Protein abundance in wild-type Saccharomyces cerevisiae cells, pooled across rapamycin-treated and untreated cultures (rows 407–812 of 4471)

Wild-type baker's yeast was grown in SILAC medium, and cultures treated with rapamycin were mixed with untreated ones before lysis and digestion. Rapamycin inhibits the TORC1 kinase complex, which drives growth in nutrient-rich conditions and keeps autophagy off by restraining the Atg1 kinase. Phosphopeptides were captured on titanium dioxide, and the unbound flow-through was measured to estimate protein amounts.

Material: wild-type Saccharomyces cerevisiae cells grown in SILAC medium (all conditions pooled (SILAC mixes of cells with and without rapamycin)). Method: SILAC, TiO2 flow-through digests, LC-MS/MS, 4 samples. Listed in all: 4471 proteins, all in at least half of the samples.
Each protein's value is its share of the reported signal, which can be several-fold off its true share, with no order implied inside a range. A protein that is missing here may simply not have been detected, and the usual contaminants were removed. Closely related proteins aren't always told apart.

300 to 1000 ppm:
{"gene name": "ABF2", "name": "ARS-binding factor 2, mitochondrial"}
{"gene name": "ADE1", "name": "Phosphoribosylaminoimidazole-succinocarboxamide synthase"}
{"gene name": "ADE13", "name": "Adenylosuccinate lyase"}
{"gene name": "ADE17", "name": "Bifunctional purine biosynthesis protein ADE17"}
{"gene name": "AIM9", "name": "Altered inheritance of mitochondria protein 9, mitochondrial"}
{"gene name": "APE1", "name": "Vacuolar aminopeptidase 1"}
{"gene name": "APE3", "name": "Aminopeptidase Y"}
{"gene name": "ARD1", "name": "N-terminal acetyltransferase A complex catalytic subunit ARD1"}
{"gene name": "ARP3", "name": "Actin-related protein 3"}
{"gene name": "ATP3", "name": "ATP synthase subunit gamma, mitochondrial"}
{"gene name": "ATP5", "name": "ATP synthase subunit 5, mitochondrial"}
{"gene name": "BBC1", "name": "Myosin tail region-interacting protein MTI1"}
{"gene name": "BMH2", "name": "Protein BMH2"}
{"gene name": "CAP2", "name": "F-actin-capping protein subunit beta"}
{"gene name": "CAR2", "name": "Ornithine aminotransferase"}
{"gene name": "CCT6", "name": "T-complex protein 1 subunit zeta"}
{"gene name": "CHO2", "name": "Phosphatidylethanolamine N-methyltransferase"}
{"gene name": "CPR3", "name": "Peptidyl-prolyl cis-trans isomerase C, mitochondrial"}
{"gene name": "CPR5", "name": "Peptidyl-prolyl cis-trans isomerase D"}
{"gene name": "DUR1,2", "name": "Urea amidolyase"}
{"gene name": "EGD1", "name": "Nascent polypeptide-associated complex subunit beta-1"}
{"gene name": "FPR3", "name": "Peptidyl-prolyl cis-trans isomerase"}
{"gene name": "GAS1", "name": "1,3-beta-glucanosyltransferase GAS1"}
{"gene name": "GCN20", "name": "Protein GCN20"}
{"gene name": "GDI1", "name": "Rab GDP-dissociation inhibitor"}
{"gene name": "GPD2", "name": "Glycerol-3-phosphate dehydrogenase [NAD(+)] 2, mitochondrial"}
{"gene name": "GRX1", "name": "Glutaredoxin-1"}
{"gene name": "GRX2", "name": "Glutaredoxin-2"}
{"gene name": "HAS1", "name": "ATP-dependent RNA helicase HAS1"}
{"gene name": "HIS7", "name": "Imidazole glycerol phosphate synthase hisHF"}
{"gene name": "HRI1", "name": "Protein HRI1"}
{"gene name": "HSP82", "name": "ATP-dependent molecular chaperone HSP82"}
{"gene name": "IKI3", "name": "Elongator complex protein 1"}
{"gene name": "ILV1", "name": "Threonine dehydratase, mitochondrial"}
{"gene name": "ILV6", "name": "Acetolactate synthase small subunit, mitochondrial"}
{"gene name": "INO1", "name": "Inositol-3-phosphate synthase"}
{"gene name": "KGD1", "name": "2-oxoglutarate dehydrogenase, mitochondrial"}
{"gene name": "KRE33", "name": "RNA cytidine acetyltransferase"}
{"gene name": "LSC1", "name": "Succinate--CoA ligase [ADP-forming] subunit alpha, mitochondrial"}
{"gene name": "MAP1", "name": "Methionine aminopeptidase 1"}
{"gene name": "MCR1", "name": "NADH-cytochrome b5 reductase 2"}
{"gene name": "MDH3", "name": "Malate dehydrogenase, peroxisomal"}
{"gene name": "MDN1", "name": "Midasin"}
{"gene name": "MGM1", "name": "Dynamin-like GTPase MGM1, mitochondrial"}
{"gene name": "MIR1", "name": "Mitochondrial phosphate carrier protein"}
{"gene name": "MLC1", "name": "Myosin light chain 1"}
{"gene name": "MRP8", "name": "Uncharacterized protein MRP8"}
{"gene name": "MTC1", "name": "Maintenance of telomere capping protein 1"}
{"gene name": "MVD1", "name": "Diphosphomevalonate decarboxylase"}
{"gene name": "NCP1", "name": "NADPH--cytochrome P450 reductase"}
{"gene name": "NHP2", "name": "H/ACA ribonucleoprotein complex subunit NHP2"}
{"gene name": "NIP7", "name": "60S ribosome subunit biogenesis protein NIP7"}
{"gene name": "NTF2", "name": "Nuclear transport factor 2"}
{"gene name": "NUM1", "name": "Nuclear migration protein NUM1"}
{"gene name": "OCT1", "name": "Mitochondrial intermediate peptidase"}
{"gene name": "PGM2", "name": "Phosphoglucomutase 2"}
{"gene name": "PHO88", "name": "SRP-independent targeting protein 3"}
{"gene name": "PNC1", "name": "Nicotinamidase"}
{"gene name": "PRE5", "name": "Proteasome subunit alpha type-6"}
{"gene name": "PRO3", "name": "Pyrroline-5-carboxylate reductase"}
{"gene name": "PRS3", "name": "Ribose-phosphate pyrophosphokinase 3"}
{"gene name": "PUB1", "name": "Nuclear and cytoplasmic polyadenylated RNA-binding protein PUB1"}
{"gene name": "PYP1", "name": "Polyol phosphate phosphatase PYP1"}
{"gene name": "RAP1", "name": "DNA-binding protein RAP1"}
{"gene name": "RCY1", "name": "Recyclin-1"}
{"gene name": "RPC40", "name": "DNA-directed RNA polymerases I and III subunit RPAC1"}
{"gene name": "RPL21B", "name": "Large ribosomal subunit protein eL21B"}
{"gene name": "RPL22A", "name": "Large ribosomal subunit protein eL22A"}
{"gene name": "RPN8", "name": "26S proteasome regulatory subunit RPN8"}
{"gene name": "RPP1B", "name": "Large ribosomal subunit protein P1B"}
{"gene name": "RPS30B/RPS30A", "name": "Small ribosomal subunit protein eS30B"}
{"gene name": "RPT2", "name": "26S proteasome regulatory subunit 4 homolog"}
{"gene name": "RPT3", "name": "26S proteasome regulatory subunit 6B homolog"}
{"gene name": "RPT5", "name": "26S proteasome regulatory subunit 6A"}
{"gene name": "RVB1", "name": "RuvB-like protein 1"}
{"gene name": "SBP1", "name": "Single-stranded nucleic acid-binding protein"}
{"gene name": "SEC13", "name": "Protein transport protein SEC13"}
{"gene name": "SEC17", "name": "Alpha-soluble NSF attachment protein"}
{"gene name": "SEC24", "name": "Protein transport protein SEC24"}
{"gene name": "SEC7", "name": "ADP-ribosylation factor guanine nucleotide-exchange factor SEC7"}
{"gene name": "SPT16", "name": "FACT complex subunit SPT16"}
{"gene name": "SRV2", "name": "Adenylyl cyclase-associated protein"}
{"gene name": "TCP1", "name": "T-complex protein 1 subunit alpha"}
{"gene name": "THR1", "name": "Homoserine kinase"}
{"gene name": "TIF34", "name": "Eukaryotic translation initiation factor 3 subunit I"}
{"gene name": "TIF35", "name": "Eukaryotic translation initiation factor 3 subunit G"}
{"gene name": "TOM70", "name": "Mitochondrial import receptor subunit TOM70"}
{"gene name": "TPS2", "name": "Trehalose-phosphatase"}
{"gene name": "TRX2", "name": "Thioredoxin-2"}
{"gene name": "TUB1", "name": "Tubulin alpha-1 chain"}
{"gene name": "TUP1", "name": "General transcriptional corepressor TUP1"}
{"gene name": "URA5", "name": "Orotate phosphoribosyltransferase 1"}
{"gene name": "VMA5", "name": "V-type proton ATPase subunit C"}
{"gene name": "VMA6", "name": "V-type proton ATPase subunit d"}
{"gene name": "WRS1", "name": "Tryptophan--tRNA ligase, cytoplasmic"}
{"gene name": "YGR054W", "name": "Eukaryotic translation initiation factor 2A"}
{"gene name": "YKT6", "name": "Synaptobrevin homolog YKT6"}
{"gene name": "YLR179C", "name": "Uncharacterized protein YLR179C"}
{"gene name": "YRO2", "name": "Protein YRO2"}

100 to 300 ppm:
{"gene": "AAH1", "protein": "Adenine deaminase"}
{"gene": "AAP1", "protein": "Alanine/arginine aminopeptidase"}
{"gene": "ABP140", "protein": "tRNA(Thr) (cytosine(32)-N(3))-methyltransferase"}
{"gene": "ADE12", "protein": "Adenylosuccinate synthetase"}
{"gene": "ADE2", "protein": "Phosphoribosylaminoimidazole carboxylase"}
{"gene": "ADE4", "protein": "Amidophosphoribosyltransferase"}
{"gene": "AHA1", "protein": "Hsp90 co-chaperone AHA1"}
{"gene": "AIP1", "protein": "Actin-interacting protein 1"}
{"gene": "ALD5", "protein": "Aldehyde dehydrogenase 5, mitochondrial"}
{"gene": "ALO1", "protein": "D-arabinono-1,4-lactone oxidase"}
{"gene": "APT1", "protein": "Adenine phosphoribosyltransferase 1"}
{"gene": "ARC15", "protein": "Actin-related protein 2/3 complex subunit 5"}
{"gene": "ARC19", "protein": "Actin-related protein 2/3 complex subunit 4"}
{"gene": "ARC35", "protein": "Actin-related protein 2/3 complex subunit 2"}
{"gene": "ARG7", "protein": "Arginine biosynthesis bifunctional protein ArgJ, mitochondrial"}
{"gene": "ARI1", "protein": "NADPH-dependent aldehyde reductase ARI1"}
{"gene": "ARO3", "protein": "Phospho-2-dehydro-3-deoxyheptonate aldolase, phenylalanine-inhibited"}
{"gene": "ARO7", "protein": "Chorismate mutase"}
{"gene": "ARP2", "protein": "Actin-related protein 2"}
{"gene": "ARX1", "protein": "Probable metalloprotease ARX1"}
{"gene": "ASP1", "protein": "L-asparaginase 1"}
{"gene": "BAT2", "protein": "Branched-chain-amino-acid aminotransferase, cytosolic"}
{"gene": "BCY1", "protein": "cAMP-dependent protein kinase regulatory subunit"}
{"gene": "BIO2", "protein": "Biotin synthase, mitochondrial"}
{"gene": "CAP1", "protein": "F-actin-capping protein subunit alpha"}
{"gene": "CBR1", "protein": "NADH-cytochrome b5 reductase 1"}
{"gene": "CCS1", "protein": "Superoxide dismutase 1 copper chaperone"}
{"gene": "CDC10", "protein": "Cell division control protein 10"}
{"gene": "CDC11", "protein": "Cell division control protein 11"}
{"gene": "CDC12", "protein": "Cell division control protein 12"}
{"gene": "CDC37", "protein": "Hsp90 co-chaperone Cdc37"}
{"gene": "CDC39", "protein": "General negative regulator of transcription subunit 1"}
{"gene": "CDS1", "protein": "Phosphatidate cytidylyltransferase"}
{"gene": "CIR1", "protein": "Probable electron transfer flavoprotein subunit beta"}
{"gene": "CLC1", "protein": "Clathrin light chain"}
{"gene": "CPS1", "protein": "Carboxypeptidase S"}
{"gene": "CRM1", "protein": "Exportin-1"}
{"gene": "CRN1", "protein": "Coronin-like protein"}
{"gene": "CRP1", "protein": "Cruciform DNA-recognizing protein 1"}
{"gene": "CSR1", "protein": "Phosphatidylinositol transfer protein CSR1"}
{"gene": "CTR9", "protein": "RNA polymerase-associated protein CTR9"}
{"gene": "CUB1", "protein": "Cu(2+) suppressing and bleomycin sensitive protein 1"}
{"gene": "DBP3", "protein": "ATP-dependent RNA helicase DBP3"}
{"gene": "DBP9", "protein": "ATP-dependent RNA helicase DBP9"}
{"gene": "DCS1", "protein": "m7GpppX diphosphatase"}
{"gene": "DDR48", "protein": "Stress protein DDR48"}
{"gene": "DIC1", "protein": "Mitochondrial dicarboxylate transporter"}
{"gene": "DNM1", "protein": "Dynamin-related protein DNM1"}
{"gene": "DSK2", "protein": "Ubiquitin domain-containing protein DSK2"}
{"gene": "DUT1", "protein": "Deoxyuridine 5'-triphosphate nucleotidohydrolase"}
{"gene": "ECM29", "protein": "Proteasome component ECM29"}
{"gene": "EDE1", "protein": "EH domain-containing and endocytosis protein 1"}
{"gene": "EIS1", "protein": "Eisosome protein 1"}
{"gene": "ELP3", "protein": "Elongator complex protein 3"}
{"gene": "EMI2", "protein": "Putative glucokinase-2"}
{"gene": "EMP24", "protein": "Endosomal protein P24B"}
{"gene": "ERB1", "protein": "Ribosome biogenesis protein ERB1"}
{"gene": "ERG1", "protein": "Squalene epoxidase ERG1"}
{"gene": "ERG11", "protein": "Lanosterol 14-alpha demethylase CYP51"}
{"gene": "ERG26", "protein": "Sterol-4-alpha-carboxylate 3-dehydrogenase ERG26, decarboxylating"}
{"gene": "ERG9", "protein": "Squalene synthase ERG9"}
{"gene": "ERP2", "protein": "Protein ERP2"}
{"gene": "ETR1", "protein": "Enoyl-[acyl-carrier-protein] reductase, mitochondrial"}
{"gene": "EXG1", "protein": "Glucan 1,3-beta-glucosidase I/II"}
{"gene": "FAA4", "protein": "Long-chain-fatty-acid--CoA ligase 4"}
{"gene": "FCY1", "protein": "Cytosine deaminase"}
{"gene": "FET3", "protein": "Iron transport multicopper oxidase FET3"}
{"gene": "FPR4", "protein": "FK506-binding protein 4"}
{"gene": "FSH1", "protein": "Family of serine hydrolases 1"}
{"gene": "GAP1", "protein": "General amino-acid permease GAP1"}
{"gene": "GBP2", "protein": "Serine/arginine (SR)-type shuttling mRNA binding protein GBP2"}
{"gene": "GCD6", "protein": "Translation initiation factor eIF2B subunit epsilon"}
{"gene": "GCS1", "protein": "ADP-ribosylation factor GTPase-activating protein GCS1"}
{"gene": "GCV1", "protein": "Aminomethyltransferase, mitochondrial"}
{"gene": "GCV2", "protein": "Glycine dehydrogenase (decarboxylating), mitochondrial"}
{"gene": "GCV3", "protein": "Glycine cleavage system H protein, mitochondrial"}
{"gene": "GDA1", "protein": "Guanosine-diphosphatase"}
{"gene": "GGA2", "protein": "ADP-ribosylation factor-binding protein GGA2"}
{"gene": "GIS2", "protein": "Zinc finger protein GIS2"}
{"gene": "GLC7", "protein": "Serine/threonine-protein phosphatase PP1-2"}
{"gene": "GLO3", "protein": "ADP-ribosylation factor GTPase-activating protein GLO3"}
{"gene": "GLR1", "protein": "Glutathione reductase"}
{"gene": "GOR1", "protein": "Glyoxylate reductase 1"}
{"gene": "GPH1", "protein": "Glycogen phosphorylase"}
{"gene": "GPP2", "protein": "Glycerol-1-phosphate phosphohydrolase 2"}
{"gene": "GRE2", "protein": "NADPH-dependent methylglyoxal reductase GRE2"}
{"gene": "GRX5", "protein": "Monothiol glutaredoxin-5, mitochondrial"}
{"gene": "GSF2", "protein": "Glucose-signaling factor 2"}
{"gene": "GSY2", "protein": "Glycogen [starch] synthase isoform 2"}
{"gene": "HAM1", "protein": "Inosine triphosphate pyrophosphatase"}
{"gene": "HCH1", "protein": "Hsp90 co-chaperone HCH1"}
{"gene": "HEK2", "protein": "Heterogeneous nuclear rnp K-like protein 2"}
{"gene": "HEM1", "protein": "5-aminolevulinate synthase, mitochondrial"}
{"gene": "HEM2", "protein": "Delta-aminolevulinic acid dehydratase"}
{"gene": "HMF1", "protein": "Protein HMF1"}
{"gene": "HNT1", "protein": "Adenosine 5'-monophosphoramidase HNT1"}
{"gene": "HOM3", "protein": "Aspartokinase"}
{"gene": "HSP12", "protein": "12 kDa heat shock protein"}
{"gene": "HSP78", "protein": "Heat shock protein 78, mitochondrial"}
{"gene": "HXT3", "protein": "Low-affinity glucose transporter HXT3"}
{"gene": "HXT7/HXT6", "protein": "High-affinity hexose transporter HXT7"}
{"gene": "HYR1", "protein": "Glutathione peroxidase-like peroxiredoxin HYR1"}
{"gene": "IDI1", "protein": "Isopentenyl-diphosphate delta-isomerase"}
{"gene": "IMD2", "protein": "Inosine-5'-monophosphate dehydrogenase 2"}
{"gene": "IRC24", "protein": "Benzil reductase ((S)-benzoin forming) IRC24"}
{"gene": "ISW1", "protein": "ISWI chromatin-remodeling complex ATPase ISW1"}
{"gene": "KAP95", "protein": "Importin subunit beta-1"}
{"gene": "KGD2", "protein": "Dihydrolipoyllysine-residue succinyltransferase component of 2-oxoglutarate dehydrogenase complex, mitochondrial"}
{"gene": "KRE2", "protein": "Glycolipid 2-alpha-mannosyltransferase"}
{"gene": "KTR1", "protein": "Alpha-1,2 mannosyltransferase KTR1"}
{"gene": "LAP2", "protein": "Leucine aminopeptidase 2"}
{"gene": "LAP3", "protein": "Cysteine proteinase 1, mitochondrial"}
{"gene": "LCB1", "protein": "Serine palmitoyltransferase 1"}
{"gene": "LHP1", "protein": "La protein homolog"}
{"gene": "LHS1", "protein": "Heat shock protein 70 homolog LHS1"}
{"gene": "LSC2", "protein": "Succinate--CoA ligase [ADP-forming] subunit beta, mitochondrial"}
{"gene": "LSM1", "protein": "LSM1-LSM7 complex subunit LSM1"}
{"gene": "LYS1", "protein": "Saccharopine dehydrogenase [NAD(+), L-lysine-forming]"}
{"gene": "LYS9", "protein": "Saccharopine dehydrogenase [NADP(+), L-glutamate-forming]"}
{"gene": "MAE1", "protein": "NAD-dependent malic enzyme, mitochondrial"}
{"gene": "MAK21", "protein": "Ribosome biogenesis protein MAK21"}
{"gene": "MAP2", "protein": "Methionine aminopeptidase 2"}
{"gene": "MCA1", "protein": "Metacaspase-1"}
{"gene": "MCK1", "protein": "Protein kinase MCK1"}
{"gene": "MDY2", "protein": "Ubiquitin-like protein MDY2"}
{"gene": "MET17", "protein": "Homocysteine/cysteine synthase"}
{"gene": "MGE1", "protein": "GrpE protein homolog, mitochondrial"}
{"gene": "MLP1", "protein": "Protein MLP1"}
{"gene": "MLP2", "protein": "Protein MLP2"}
{"gene": "MOT1", "protein": "TATA-binding protein-associated factor MOT1"}
{"gene": "MPT5", "protein": "Suppressor protein MPT5"}
{"gene": "MRH1", "protein": "Protein MRH1"}
{"gene": "MRI1", "protein": "Methylthioribose-1-phosphate isomerase"}
{"gene": "MRT4", "protein": "Ribosome assembly factor MRT4"}
{"gene": "MTR4", "protein": "ATP-dependent RNA helicase DOB1"}
{"gene": "MYO2", "protein": "Myosin-2"}
{"gene": "MYO5", "protein": "Myosin-5"}
{"gene": "NAM7", "protein": "ATP-dependent helicase NAM7"}
{"gene": "NAN1", "protein": "NET1-associated nuclear protein 1"}
{"gene": "NAP1", "protein": "Nucleosome assembly protein"}
{"gene": "NAT1", "protein": "N-terminal acetyltransferase A complex subunit NAT1"}
{"gene": "NIF3", "protein": "NGG1-interacting factor 3"}
{"gene": "NMA111", "protein": "Pro-apoptotic serine protease NMA111"}
{"gene": "NMD3", "protein": "60S ribosomal export protein NMD3"}
{"gene": "NOC2", "protein": "Nucleolar complex protein 2"}
{"gene": "NOG1", "protein": "Nucleolar GTP-binding protein 1"}
{"gene": "NOG2", "protein": "Nucleolar GTP-binding protein 2"}
{"gene": "NOP12", "protein": "Nucleolar protein 12"}
{"gene": "NOP2", "protein": "25S rRNA (cytosine(2870)-C(5))-methyltransferase"}
{"gene": "NOP7", "protein": "Pescadillo homolog"}
{"gene": "NSL1", "protein": "Kinetochore-associated protein NSL1"}
{"gene": "NSP1", "protein": "Nucleoporin NSP1"}
{"gene": "NTH1", "protein": "Cytosolic neutral trehalase"}
{"gene": "NUG1", "protein": "Nuclear GTP-binding protein NUG1"}
{"gene": "NUP2", "protein": "Nucleoporin NUP2"}
{"gene": "OLE1", "protein": "Acyl-CoA desaturase 1"}
{"gene": "PAN1", "protein": "Actin cytoskeleton-regulatory complex protein PAN1"}
{"gene": "PAN5", "protein": "2-dehydropantoate 2-reductase"}
{"gene": "PBI2", "protein": "Protease B inhibitor 2"}
{"gene": "PDX1", "protein": "Pyruvate dehydrogenase complex protein X component, mitochondrial"}
{"gene": "PDX3", "protein": "Pyridoxamine 5'-phosphate oxidase"}
{"gene": "PEP1", "protein": "Vacuolar protein sorting/targeting protein VPS10"}
{"gene": "PFY1", "protein": "Profilin"}
{"gene": "PGM1", "protein": "Phosphoglucomutase 1"}
{"gene": "PHB1", "protein": "Prohibitin-1"}
{"gene": "PHB2", "protein": "Prohibitin-2"}
{"gene": "PIM1", "protein": "Lon protease homolog, mitochondrial"}
{"gene": "PMT2", "protein": "Dolichyl-phosphate-mannose--protein mannosyltransferase 2"}
{"gene": "POB3", "protein": "FACT complex subunit POB3"}
{"gene": "POL30", "protein": "Proliferating cell nuclear antigen"}
{"gene": "PPT1", "protein": "Serine/threonine-protein phosphatase T"}
{"gene": "PRD1", "protein": "Saccharolysin"}
{"gene": "PRE1", "protein": "Proteasome subunit beta type-4"}
{"gene": "PRE3", "protein": "Proteasome subunit beta type-1"}
{"gene": "PRE4", "protein": "Proteasome subunit beta type-7"}
{"gene": "PRE6", "protein": "Proteasome subunit alpha type-4"}
{"gene": "PRE7", "protein": "Proteasome subunit beta type-6"}
{"gene": "PRE8", "protein": "Proteasome subunit alpha type-2"}
{"gene": "PRE9", "protein": "Proteasome subunit alpha type-3"}
{"gene": "PRS1", "protein": "Ribose-phosphate pyrophosphokinase 1"}
{"gene": "PRS5", "protein": "Ribose-phosphate pyrophosphokinase 5"}
{"gene": "PRX1", "protein": "Peroxiredoxin PRX1, mitochondrial"}
{"gene": "PSE1", "protein": "Importin subunit beta-3"}
{"gene": "PUP2", "protein": "Proteasome subunit alpha type-5"}
{"gene": "PUP3", "protein": "Proteasome subunit beta type-3"}
{"gene": "PUS1", "protein": "tRNA pseudouridine synthase 1"}
{"gene": "PUT2", "protein": "Delta-1-pyrroline-5-carboxylate dehydrogenase, mitochondrial"}
{"gene": "PWP1", "protein": "Periodic tryptophan protein 1"}
{"gene": "QNS1", "protein": "Glutamine-dependent NAD(+) synthetase"}
{"gene": "QRI1", "protein": "UDP-N-acetylglucosamine pyrophosphorylase"}
{"gene": "RAD23", "protein": "UV excision repair protein RAD23"}
{"gene": "RAS2", "protein": "Ras-like protein 2"}
{"gene": "RDL1", "protein": "Thiosulfate:glutathione sulfurtransferase"}
{"gene": "REG1", "protein": "Resistance to glucose repression protein 1"}
{"gene": "RFA1", "protein": "Replication factor A protein 1"}
{"gene": "RHO3", "protein": "GTP-binding protein RHO3"}
{"gene": "RIB3", "protein": "3,4-dihydroxy-2-butanone 4-phosphate synthase"}
{"gene": "RKI1", "protein": "Ribose-5-phosphate isomerase"}
{"gene": "RLP24", "protein": "Ribosome biogenesis protein RLP24"}
{"gene": "RNQ1", "protein": "[PIN+] prion protein RNQ1"}
{"gene": "RPA49", "protein": "DNA-directed RNA polymerase I subunit RPA49"}
{"gene": "RPL24B", "protein": "Large ribosomal subunit protein eL24B"}
{"gene": "RPL37A", "protein": "Large ribosomal subunit protein eL37A"}
{"gene": "RPL4B", "protein": "Large ribosomal subunit protein uL4B"}
{"gene": "RPN10", "protein": "26S proteasome regulatory subunit RPN10"}
{"gene": "RPN11", "protein": "Ubiquitin carboxyl-terminal hydrolase RPN11"}
{"gene": "RPN12", "protein": "26S proteasome regulatory subunit RPN12"}
{"gene": "RPN3", "protein": "26S proteasome regulatory subunit RPN3"}
{"gene": "RPN5", "protein": "26S proteasome regulatory subunit RPN5"}
{"gene": "RPN6", "protein": "26S proteasome regulatory subunit RPN6"}
{"gene": "RPN7", "protein": "26S proteasome regulatory subunit RPN7"}
{"gene": "RPN9", "protein": "26S proteasome regulatory subunit RPN9"}
{"gene": "RPT4", "protein": "26S proteasome subunit RPT4"}
{"gene": "RPT6", "protein": "26S proteasome regulatory subunit 8 homolog"}
{"gene": "RRP12", "protein": "Ribosomal RNA-processing protein 12"}
{"gene": "RSC8", "protein": "Chromatin structure-remodeling complex protein RSC8"}
{"gene": "RSP5", "protein": "E3 ubiquitin-protein ligase RSP5"}
{"gene": "RVB2", "protein": "RuvB-like protein 2"}
{"gene": "RVS161", "protein": "Reduced viability upon starvation protein 161"}
{"gene": "RVS167", "protein": "Reduced viability upon starvation protein 167"}
{"gene": "SAM4", "protein": "Homocysteine S-methyltransferase 2"}
{"gene": "SCL1", "protein": "Proteasome subunit alpha type-1"}
{"gene": "SCS2", "protein": "Vesicle-associated membrane protein-associated protein SCS2"}
{"gene": "SCW10", "protein": "Probable family 17 glucosidase SCW10"}
{"gene": "SCW4", "protein": "Probable family 17 glucosidase SCW4"}
{"gene": "SEC16", "protein": "COPII coat assembly protein SEC16"}
{"gene": "SEC18", "protein": "Vesicular-fusion protein SEC18"}
{"gene": "SEC28", "protein": "Coatomer subunit epsilon"}
{"gene": "SEC4", "protein": "Ras-related protein SEC4"}
{"gene": "SEC63", "protein": "Protein translocation protein SEC63"}
{"gene": "SER3", "protein": "D-3-phosphoglycerate dehydrogenase 1"}
{"gene": "SEY1", "protein": "Protein SEY1"}
{"gene": "SFA1", "protein": "S-(hydroxymethyl)glutathione dehydrogenase"}
{"gene": "SFM1", "protein": "Protein arginine N-methyltransferase SFM1"}
{"gene": "SHP1", "protein": "UBX domain-containing protein 1"}
{"gene": "SHS1", "protein": "Seventh homolog of septin 1"}
{"gene": "SKP1", "protein": "Suppressor of kinetochore protein 1"}
{"gene": "SLA1", "protein": "Actin cytoskeleton-regulatory complex protein SLA1"}
{"gene": "SLA2", "protein": "Protein SLA2"}
{"gene": "SLY1", "protein": "Protein SLY1"}
{"gene": "SOD2", "protein": "Superoxide dismutase [Mn], mitochondrial"}
{"gene": "SOG2", "protein": "Leucine-rich repeat-containing protein SOG2"}
{"gene": "SPC2", "protein": "Signal peptidase complex subunit 2"}
{"gene": "SPN1", "protein": "Transcription factor SPN1"}
{"gene": "SPT5", "protein": "Transcription elongation factor SPT5"}
{"gene": "SPT6", "protein": "Transcription elongation factor SPT6"}
{"gene": "SRP1", "protein": "Importin subunit alpha"}
{"gene": "SSE2", "protein": "Heat shock protein homolog SSE2"}
{"gene": "STH1", "protein": "Nuclear protein STH1/NPS1"}
{"gene": "SUI1", "protein": "Eukaryotic translation initiation factor eIF-1"}
{"gene": "SVF1", "protein": "Ceramide-binding protein SVF1"}
{"gene": "SYP1", "protein": "Suppressor of yeast profilin deletion"}
{"gene": "TCB1", "protein": "Tricalbin-1"}
{"gene": "THO1", "protein": "Protein THO1"}
{"gene": "TIM50", "protein": "Mitochondrial import inner membrane translocase subunit TIM50"}
{"gene": "TOM40", "protein": "Mitochondrial import receptor subunit TOM40"}
{"gene": "TOP2", "protein": "DNA topoisomerase 2"}
{"gene": "TOS1", "protein": "Probable circularly permuted 1,3-beta-glucanase TOS1"}
{"gene": "TPA1", "protein": "Prolyl 3,4-dihydroxylase TPA1"}
{"gene": "TPD3", "protein": "Protein phosphatase PP2A regulatory subunit A"}
{"gene": "TPM2", "protein": "Tropomyosin-2"}
{"gene": "TRM1", "protein": "tRNA (guanine(26)-N(2))-dimethyltransferase, mitochondrial"}
{"gene": "TRM8", "protein": "tRNA (guanine-N(7)-)-methyltransferase"}
{"gene": "TRP3", "protein": "Multifunctional tryptophan biosynthesis protein"}
{"gene": "TRZ1", "protein": "Ribonuclease Z"}
{"gene": "TUM1", "protein": "Thiosulfate sulfurtransferase TUM1"}
{"gene": "TY1B-MR1", "protein": "Transposon Ty1-MR1 Gag-Pol polyprotein"}
{"gene": "UBC1", "protein": "Ubiquitin-conjugating enzyme E2 1"}
{"gene": "UBP6", "protein": "Ubiquitin carboxyl-terminal hydrolase 6"}
{"gene": "UGA1", "protein": "4-aminobutyrate aminotransferase"}
{"gene": "URA4", "protein": "Dihydroorotase"}
{"gene": "URA6", "protein": "Uridylate kinase"}
{"gene": "URA8", "protein": "CTP synthase 2"}
{"gene": "UTP10", "protein": "U3 small nucleolar RNA-associated protein 10"}
{"gene": "UTP22", "protein": "U3 small nucleolar RNA-associated protein 22"}
{"gene": "VAC8", "protein": "Vacuolar protein 8"}
{"gene": "VMA8", "protein": "V-type proton ATPase subunit D"}
{"gene": "VPS30", "protein": "Vacuolar protein sorting-associated protein 30"}
{"gene": "VTC2", "protein": "Vacuolar transporter chaperone complex subunit 2"}
{"gene": "VTC4", "protein": "Vacuolar transporter chaperone complex subunit 4"}
{"gene": "WBP1", "protein": "Dolichyl-diphosphooligosaccharide--protein glycosyltransferase subunit WBP1"}
{"gene": "YAK1", "protein": "Dual specificity protein kinase YAK1"}
{"gene": "YBT1", "protein": "ATP-dependent bile acid permease"}
{"gene": "YCF1", "protein": "Metal resistance protein YCF1"}
{"gene": "YCL042W", "protein": "Putative uncharacterized protein YCL042W"}
{"gene": "YCP4", "protein": "Flavoprotein-like protein YCP4"}
{"gene": "YCR051W", "protein": "Ankyrin repeat-containing protein YCR051W"}
{"gene": "YER156C", "protein": "MYG1 protein YER156C"}
{"gene": "YFR006W", "protein": "Uncharacterized peptidase YFR006W"}
{"gene": "YGL242C", "protein": "Ankyrin repeat-containing protein YGL242C"}
{"gene": "YGP1", "protein": "Protein YGP1"}
{"gene": "YGR130C", "protein": "Uncharacterized protein YGR130C"}
{"gene": "YIP3", "protein": "Prenylated Rab acceptor 1"}
{"gene": "YJL055W", "protein": "LOG family protein YJL055W"}
{"gene": "YKE2", "protein": "Prefoldin subunit 6"}
{"gene": "YKL033W-A", "protein": "Probable pseudouridine-5'-phosphatase YKL033W-A"}
{"gene": "YKR018C", "protein": "IML2-like protein YKR018C"}
{"gene": "YMR027W", "protein": "Damage-control phosphatase YMR027W"}
{"gene": "YNR021W", "protein": "UPF0674 endoplasmic reticulum membrane protein YNR021W"}
{"gene": "YOL057W", "protein": "Probable dipeptidyl peptidase 3"}
{"gene": "YOP1", "protein": "Protein YOP1"}
{"gene": "YPL225W", "protein": "Protein PBDC1 homolog"}
{"gene": "YPR148C", "protein": "Uncharacterized protein YPR148C"}
{"gene": "YPT1", "protein": "GTP-binding protein YPT1"}
{"gene": "YPT7", "protein": "Ypt/Rab-type GTPase YPT7"}
{"gene": "YRB1", "protein": "Ran-specific GTPase-activating protein 1"}
{"gene": "ZPR1", "protein": "Zinc finger chaperone ZPR1"}